# COG6, Conserved oligomeric Golgi complex subunit 6 in Sus scrofa [F1RS21]

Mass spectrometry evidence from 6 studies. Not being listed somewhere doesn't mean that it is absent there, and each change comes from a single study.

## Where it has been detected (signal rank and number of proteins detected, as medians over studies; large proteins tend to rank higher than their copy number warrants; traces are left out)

- pituitary gland [rank 2300 of 6400 (1 study)]
- pancreas [rank 2500 of 6500 (2 studies, 1900 to 3000)]
- duodenum [rank 2100 of 3500 (1 study)]
- pancreatic ductal organoids [rank 3300 of 8300 (1 study)]
- lung [rank 4100 of 6100 (1 study)]